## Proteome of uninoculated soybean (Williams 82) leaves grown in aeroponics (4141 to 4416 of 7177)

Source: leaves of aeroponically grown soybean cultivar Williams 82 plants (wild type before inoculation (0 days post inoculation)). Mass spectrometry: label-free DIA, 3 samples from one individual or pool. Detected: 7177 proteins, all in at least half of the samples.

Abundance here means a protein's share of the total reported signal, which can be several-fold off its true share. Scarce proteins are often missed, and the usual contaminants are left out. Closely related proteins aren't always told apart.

LOC100802094 (Alpha-mannosidase): 25 ppm; LOC100818914 (Uncharacterized protein): 25 ppm; LOC100790095 (ER membrane protein complex subunit 1): 25 ppm; LOC100776344 (RRM domain-containing protein): 25 ppm; A0A0R0IGR7 (FAM50A/XAP5 C-terminal domain-containing protein): 25 ppm; C6ZRW0 (non-specific serine/threonine protein kinase): 25 ppm; A0A0R0KP44 (Trafficking protein particle complex subunit 6B): 25 ppm; I1K802 (THO complex subunit 5B): 25 ppm; C6SXH0 (Uncharacterized protein): 25 ppm; LOC100788722 (OCRE domain-containing protein): 25 ppm; LOC100779075 (Homeobox domain-containing protein): 25 ppm; A0A0R0H9Z0 (Conserved oligomeric Golgi complex subunit 7): 25 ppm; LOC100776562 (DM2 domain-containing protein): 25 ppm; I1M592 (threonine synthase): 24 ppm; LOC100777195 (Inhibitor I9 domain-containing protein): 24 ppm; A0A0R0JHU1 (Clp R domain-containing protein): 24 ppm; LOC100782357 (Uncharacterized protein): 24 ppm; GSTU27 (glutathione transferase): 24 ppm; LOC100778962 (Uncharacterized protein): 24 ppm; LOC100777129 (Eukaryotic translation initiation factor 4C): 24 ppm; LOC100793715 (glucan endo-1,3-beta-D-glucosidase): 24 ppm; LOC100819760 (Ubiquitin-like modifier-activating enzyme 5): 24 ppm; LOC100811804 (PsbQ-like protein 3, chloroplastic): 24 ppm.
LOC100786467 (non-specific serine/threonine protein kinase): 24 ppm; LOC100807248 (Tudor domain-containing protein): 24 ppm; LOC100797239 (MINDY deubiquitinase domain-containing protein): 24 ppm; LOC100784533 (DUF7733 domain-containing protein): 24 ppm; A0A0R0FFI9 (ABC transporter domain-containing protein): 24 ppm; GLYMA_16G073800 (Uncharacterized protein): 24 ppm; CYP98A2 (Cytochrome P450 98A2): 24 ppm; LOC100805156 (CTLH domain-containing protein): 24 ppm; LOC100805610 (Uncharacterized protein): 24 ppm; LOC100785300 (Methyltransferase type 11 domain-containing protein): 24 ppm; LOC100789778 (Thioredoxin domain-containing protein): 24 ppm; LOC100811660 (TIP41-like protein): 24 ppm; LOC100782488 (Small ribosomal subunit protein uS17c): 24 ppm; LOC100792216 (PX domain-containing protein): 24 ppm; I1LIQ1 (ER lumen protein retaining receptor): 24 ppm; GLYMA_02G049500 (Peptidyl-prolyl cis-trans isomerase): 24 ppm; LOC100792329 (Adenylosuccinate synthetase, chloroplastic): 24 ppm; LOC732658 (Endoglucanase): 24 ppm; LOC100306679 (Plastid lipid-associated protein/fibrillin conserved domain-containing protein): 24 ppm; GLYMA_06G013800 (1-phosphatidylinositol 4-kinase): 24 ppm; GSTU62 (glutathione transferase): 24 ppm; LOC100782376 (non-specific serine/threonine protein kinase): 24 ppm; C6T2I8 (ADP-ribosylation factor-like protein 5): 24 ppm.
GLYMA_17G208200 (DUF642 domain-containing protein): 24 ppm; A0A0R0L3G5 (prolycopene isomerase): 24 ppm; LOC100809547 (Arginine biosynthesis bifunctional protein ArgJ, chloroplastic): 24 ppm; LOC100815466 (K Homology domain-containing protein): 24 ppm; LOC100805030 (Serine/threonine-protein phosphatase): 24 ppm; LOC100809750 (Chromatin-remodeling complex ATPase): 24 ppm; A0A0R0IEK0 (Enoyl reductase (ER) domain-containing protein): 24 ppm; LOC100806175 (U-box domain-containing protein): 24 ppm; LOC100777587 (Peptidase M20 dimerisation domain-containing protein): 24 ppm; LOC100786727 (Uncharacterized protein): 24 ppm; LOC100806710 (Uncharacterized protein): 24 ppm; K7KIF0 (Tudor domain-containing protein): 24 ppm; LOC100784706 (SAM domain-containing protein): 24 ppm; K7MP42 (Ubiquitin-like domain-containing protein): 24 ppm; LOC100779066 (Alpha-1,4 glucan phosphorylase): 24 ppm; ChlH2 (magnesium chelatase): 24 ppm; A0A0R0JHS3 (MHD1 domain-containing protein): 24 ppm; LOC100809891 (PsbP C-terminal domain-containing protein): 24 ppm; LOC100785505 (serine C-palmitoyltransferase): 24 ppm; LOC100806914 (AP-4 complex subunit epsilon): 24 ppm; LOC100790366 (EF-hand domain-containing protein): 24 ppm; LOC100805354 (Pentacotripeptide-repeat region of PRORP domain-containing protein): 24 ppm; GLYMA_09G280100 (GDP-L-fucose synthase): 24 ppm.
LOC100808137 (RmlD-like substrate binding domain-containing protein): 24 ppm; LOC100787459 (Chlorophyll synthase): 24 ppm; A0A0R0EFX2 (Zeta-carotene desaturase): 24 ppm; LOC100784188 (Uncharacterized protein): 24 ppm; LOC100818805 (Uncharacterized protein): 24 ppm; A0A0R0KTG9 (AB hydrolase-1 domain-containing protein): 24 ppm; A0A0R0HN81 (U1 small nuclear ribonucleoprotein C): 24 ppm; GLYMA_11G107200 (L-ascorbate peroxidase): 24 ppm; LOC100796414 (acylphosphatase): 24 ppm; LOC100789699 (Damage-control phosphatase ARMT1-like metal-binding domain-containing protein): 24 ppm; LOC100808163 (Peptidase A1 domain-containing protein): 24 ppm; A0A0R0IID8 (2Fe-2S ferredoxin-type domain-containing protein): 24 ppm; GLYMA_08G285300 (Pectate lyase superfamily protein domain-containing protein): 24 ppm; LOC100815240 (Protein arginine N-methyltransferase): 24 ppm; LOC100789286 (SIT4 phosphatase-associated family protein): 24 ppm; Gmppc2 (phosphoenolpyruvate carboxylase): 24 ppm; LOC100786073 (Apyrase): 24 ppm; GLYMA_07G075500 (Thioesterase domain-containing protein): 24 ppm; GLYMA_02G294500 (Pyruvate dehydrogenase E1 component subunit beta): 24 ppm; GLYMA_11G246000 (Uncharacterized protein): 24 ppm; LOC100819913 (Magnesium-protoporphyrin IX methyltransferase C-terminal domain-containing protein): 24 ppm; LOC100814964 (Peroxidase): 24 ppm; GLYMA_07G150300 (SGNH hydrolase-type esterase domain-containing protein): 24 ppm.
GLYMA_11G039900 (PH domain-containing protein): 24 ppm; LOC100783594 (Branched-chain-amino-acid aminotransferase): 24 ppm; LOC100786288 (SAP domain-containing protein): 24 ppm; GLYMA_04G003300 (Uncharacterized protein): 24 ppm; LOC100792927 (CWF21 domain-containing protein): 24 ppm; I1MXB9 (Uncharacterized protein): 24 ppm; GLYMA_15G008800 (Embryo-specific protein 3): 23 ppm; I1KUK8 (Protein RETICULATA-RELATED 1, chloroplastic): 23 ppm; AOX2 (Ubiquinol oxidase 2, mitochondrial): 23 ppm; LOC100816132 (Ubiquitin-like modifier-activating enzyme 5): 23 ppm; GLYMA_18G076600 (FAS1 domain-containing protein): 23 ppm; LOC100779094 (Uncharacterized protein): 23 ppm; GLYMA_10G178900 (Pyruvate kinase): 23 ppm; I1LNN1 (B30.2/SPRY domain-containing protein): 23 ppm; LOC100800309 (Xanthine dehydrogenase): 23 ppm; LOC100809491 (ABC transporter domain-containing protein): 23 ppm; LOC100813779 (Methionine aminopeptidase): 23 ppm; LOC100811794 (mannan endo-1,4-beta-mannosidase): 23 ppm; LOC732580 (VHS and GAT domain protein): 23 ppm; LOC100818103 (Nitrate reductase): 23 ppm; I1JBE8 (Cytochrome c-552/DMSO reductase-like haem-binding domain-containing protein): 23 ppm; LOC100801143 (4-coumarate--CoA ligase-like 9): 23 ppm; GLYMA_05G134900 (Uncharacterized protein): 23 ppm.
GLYMA_08G135000 (Large ribosomal subunit protein uL29c): 23 ppm; EXPB8 (Expansin B protein): 23 ppm; GLYMA_07G073900 (Short-chain dehydrogenase/reductase): 23 ppm; LOC100819621 (PHD finger protein ALFIN-LIKE): 23 ppm; GLYMA_08G265300 (RRM domain-containing protein): 23 ppm; LOC100802752 (Glycosyltransferase 2-like domain-containing protein): 23 ppm; LOC100810440 (C3H1-type domain-containing protein): 23 ppm; GLYMA_04G021000 (protein-disulfide reductase): 23 ppm; LOC100802442 (AAA+ ATPase domain-containing protein): 23 ppm; GLYMA_19G131500 (Pyrroline-5-carboxylate reductase): 23 ppm; LOC100785186 (PGR5-like protein 1A, chloroplastic): 23 ppm; LOC100794267 (Transmembrane protein 53): 23 ppm; LOC100779074 (4-(cytidine 5'-diphospho)-2-C-methyl-D-erythritol kinase): 23 ppm; PAL1 (Phenylalanine ammonia-lyase 1): 23 ppm; LOC100777958 (Flavin-containing monooxygenase): 23 ppm; LOC100794763 (phenylalanine--tRNA ligase): 23 ppm; 2ODDC23 (Homoarginine-6-hydroxylase 2-ODD-C23): 23 ppm; LOC100782692 (Ribonuclease): 23 ppm; LOC100800151 (Protein ROOT HAIR DEFECTIVE 3 homolog): 23 ppm; LOC100790011 (Mitochondrial glycoprotein): 23 ppm; GLYMA_08G343900 (Uncharacterized protein): 23 ppm; LOC100777786 (Alpha/beta hydrolase fold-3 domain-containing protein): 23 ppm; LOC100788796 (Cytochrome b5 heme-binding domain-containing protein): 23 ppm.
LOC100797030 (Nucleoporin Nup54 alpha-helical domain-containing protein): 23 ppm; LOC100807885 (J domain-containing protein): 23 ppm; LOC100805730 (Carboxypeptidase): 23 ppm; GLYMA_12G072100 (Tetraspanin-3): 23 ppm; LOC100792019 (XS domain-containing protein): 23 ppm; LOC100777464 (DUF1421 domain-containing protein): 23 ppm; LOC100817492 (E1 ubiquitin-activating enzyme): 23 ppm; GLYMA_01G217700 (Thaumatin-like protein): 23 ppm; A0A0R0JAW2 (DUF4005 domain-containing protein): 23 ppm; LOC100820242 (DEP domain-containing protein): 23 ppm; LOC100803795 (HP domain-containing protein): 23 ppm; GLYMA_10G244100 (Acireductone dioxygenase): 23 ppm; LOC100500179 (Small ribosomal subunit protein uS10 domain-containing protein): 23 ppm; GLYMA_13G300300 (Small ribosomal subunit protein uS7 domain-containing protein): 23 ppm; LOC100813162 (Glutamyl-tRNA(Gln) amidotransferase subunit B, chloroplastic/mitochondrial): 23 ppm; GLYMA_05G199600 (Transferring glycosyl group transferase): 23 ppm; I1KZP3 (ENT domain-containing protein): 23 ppm; A0A0R0ETJ7 (Pyruvate dehydrogenase E1 component subunit alpha): 23 ppm; F3H (Flavanone 3-hydroxylase): 23 ppm; LOC100499900 (UBC core domain-containing protein): 23 ppm; LOC100790801 (Serine/threonine-protein phosphatase 2A 55 kDa regulatory subunit B): 23 ppm; LOC100797748 (Eukaryotic translation initiation factor 3 subunit E): 23 ppm; GLYMA_03G208700 (Uncharacterized protein): 23 ppm.
LOC100787285 (Uncharacterized protein): 23 ppm; I1L5M2 (DUF642 domain-containing protein): 23 ppm; K7K5T4 (ABC1 atypical kinase-like domain-containing protein): 23 ppm; A0A0R0IM79 (CAAX prenyl protease): 23 ppm; LOC100776096 (Mur ligase central domain-containing protein): 23 ppm; MAPKK2 (Mitogen-activated protein kinase kinase MAPKK2): 23 ppm; LOC100819402 (poly(A)-specific ribonuclease): 23 ppm; LOC100807820 (Phytocyanin domain-containing protein): 23 ppm; GLYMA_08G204600 (Cyanobacterial aminoacyl-tRNA synthetase CAAD domain-containing protein): 23 ppm; LOC100796907 (ABC transporter domain-containing protein): 23 ppm; LOC100786884 (ACB domain-containing protein): 23 ppm; I1MB39 (ABC1 atypical kinase-like domain-containing protein): 23 ppm; LOC100817252 (Thioredoxin domain-containing protein): 23 ppm; LOC100805369 (phosphoribosylaminoimidazolesuccinocarboxamide synthase): 23 ppm; LOC100781066 (Uncharacterized protein): 23 ppm; LOC100779359 (CRM domain-containing protein): 23 ppm; LOC100784539 (Exocyst complex component): 23 ppm; LOC100500260 (Phospholipase A2-alpha): 23 ppm; A0A0R4J4S8 (Cytokinin riboside 5'-monophosphate phosphoribohydrolase): 23 ppm; LOC100797508 (Coatomer subunit beta'): 23 ppm; LOC100305709 (DUF952 domain-containing protein): 23 ppm; LOC100782682 (Hyccin): 23 ppm; LOC100804696 (Prostaglandin E synthase 2): 23 ppm.
LOC100776839 (CG-1 domain-containing protein): 23 ppm; LOC100776954 (Uncharacterized protein): 23 ppm; LOC100786112 (Uncharacterized protein): 23 ppm; GLYMA_10G031700 (Uncharacterized protein): 23 ppm; LOC100776402 (GB1/RHD3-type G domain-containing protein): 23 ppm; I1JGU2 (5'-deoxynucleotidase): 23 ppm; I1JQB4 (FAS1 domain-containing protein): 23 ppm; I1L1H6 (Translation machinery-associated protein 22): 23 ppm; LOC100804911 (WPP domain-containing protein): 23 ppm; A0A0R0HDW2 (SAC domain-containing protein): 23 ppm; GLYMA_07G060800 (Copper ion binding): 23 ppm; LOC100809896 (EF-hand domain-containing protein): 23 ppm; A0A0R0GZE4 (Uncharacterized protein): 23 ppm; LOC100814875 (Eukaryotic translation initiation factor 5B): 23 ppm; USP1 (UDP-sugar pyrophosphorylase 1): 23 ppm; LOC100809536 (Glutaredoxin domain-containing protein): 23 ppm; LOC100799005 (TCP domain-containing protein): 23 ppm; LOC100500491 (AB hydrolase-1 domain-containing protein): 23 ppm; LOC100819896 (Enoyl reductase (ER) domain-containing protein): 23 ppm; LOC100784203 (inorganic diphosphatase): 23 ppm; I1M989 (Transmembrane 9 superfamily member): 23 ppm; LOC100780788 (Uncharacterized protein): 23 ppm; LOC100798527 (Nucleoporin Nup133/Nup155-like N-terminal domain-containing protein): 23 ppm.
LOC100799399 (ABC transporter B family member 20): 23 ppm; GLYMA_17G124500 (Tr-type G domain-containing protein): 23 ppm; A0A0R0FLQ3 (Hydroxymethylglutaryl-CoA synthase): 23 ppm; LOC100807452 (Cytochrome b5 heme-binding domain-containing protein): 22 ppm; LOC100527651 (Uncharacterized protein): 22 ppm; LOC100814972 (adenylate kinase): 22 ppm; A0A0R0JWC4 (Splicing factor U2af large subunit): 22 ppm; GLYMA_05G003500 (BIG2 domain-containing protein): 22 ppm; GLYMA_18G154900 (Cytochrome b5 heme-binding domain-containing protein): 22 ppm; GLYMA_18G172500 (Pantoate--beta-alanine ligase): 22 ppm; LOC100787496 (Plant intracellular Ras-group-related LRR protein 4): 22 ppm; GLYMA_13G269000 (Uncharacterized protein): 22 ppm; LOC100812911 (DC-UbP/UBTD2 N-terminal domain-containing protein): 22 ppm; CHR4 (NADP-dependent oxidoreductase domain-containing protein): 22 ppm; I1KXX2 (Membrin): 22 ppm; LOC100818098 (Beta-galactosidase): 22 ppm; GLYMA_09G126300 (Pyruvate kinase): 22 ppm; A0A0R0H7B6 (RING-type domain-containing protein): 22 ppm; I1JPB4 (TOG domain-containing protein): 22 ppm; I1KMN8 (Pectinesterase inhibitor domain-containing protein): 22 ppm; GLYMA_15G041300 (Mitochondrial ATP synthase 6 kDa subunit): 22 ppm; GLYMA_17G187000 (valine--tRNA ligase): 22 ppm; I1ME28 (Uncharacterized protein): 22 ppm.
MIPS1 (inositol-3-phosphate synthase): 22 ppm; LOC121172623 (Lon N-terminal domain-containing protein): 22 ppm; LOC100802673 (Nuclear matrix constituent protein 1-like protein): 22 ppm; LOC100775744 (Gamma-glutamylcyclotransferase family protein): 22 ppm; LOC100820516 (EF-hand domain-containing protein): 22 ppm; LOC102659420 (7-dehydrocholesterol reductase): 22 ppm; GLYMA_01G193600 (Calcium-transporting ATPase): 22 ppm; LOC100820418 (histone acetyltransferase): 22 ppm; LOC100790986 (Gamma-soluble NSF attachment protein): 22 ppm; GLYMA_15G259800 (Uncharacterized protein): 22 ppm; LOC100788153 (Protein kinase domain-containing protein): 22 ppm; LOC100500537 (Cytochrome b5 heme-binding domain-containing protein): 22 ppm; LOC100793781 (Uncharacterized protein): 22 ppm; LOC100814009 (3'(2'),5'-bisphosphate nucleotidase): 22 ppm; LOC100796145 (EngC GTPase domain-containing protein): 22 ppm; GLYMA_10G069600 (Ras-related protein RABA1f): 22 ppm; LOC100807623 (Electron transfer flavoprotein-ubiquinone oxidoreductase): 22 ppm; LOC100785223 (Transcription termination factor MTERF4, chloroplastic): 22 ppm; LOC100781403 (Transmembrane 9 superfamily member): 22 ppm; GLYMA_07G155400 (DUF538 family protein): 22 ppm; LOC100819672 (RRM domain-containing protein): 22 ppm; I1KAU7 (protein-serine/threonine phosphatase): 22 ppm; LOC100796064 (OBG-type G domain-containing protein): 22 ppm.
LOC100785694 (RNA helicase): 22 ppm; GLYMA_03G080200 (Uncharacterized protein): 22 ppm; LOC100798600 (Phosphoserine aminotransferase): 22 ppm; A0A0R0L9T7 (Carbohydrate kinase PfkB domain-containing protein): 22 ppm; LOC100812519 (U4/U6 small nuclear ribonucleoprotein Prp3): 22 ppm; LOC100781518 (Protein transport protein SEC23): 22 ppm; LOC100782712 (Serine-threonine kinase receptor-associated protein): 22 ppm; LOC100807107 (AIG1-type G domain-containing protein): 22 ppm; LOC100795662 (Clp R domain-containing protein): 22 ppm; LOC100793844 (Phosphofructokinase domain-containing protein): 22 ppm; LOC100795410 (Defective in cullin neddylation protein): 22 ppm; LOC100802941 (H15 domain-containing protein): 22 ppm; LOC100814854 (RNA helicase): 22 ppm; A0A0R0E387 (Protein kinase domain-containing protein): 22 ppm; LOC100794929 (Protein TIC 20): 22 ppm; LOC100782224 (Remorin C-terminal domain-containing protein): 22 ppm; GLYMA_02G059800 (V-type proton ATPase subunit H): 22 ppm; A0A0R0HFK5 (Squalene synthase): 22 ppm; CRK71 (Uncharacterized protein): 22 ppm; GSTU51 (Glutathione S-transferase): 22 ppm; LOC100810550 (SCD domain-containing protein): 22 ppm; A0A0R0K5M7 (CG-1 domain-containing protein): 22 ppm; GLYMA_11G030100 (EF-hand domain-containing protein): 22 ppm.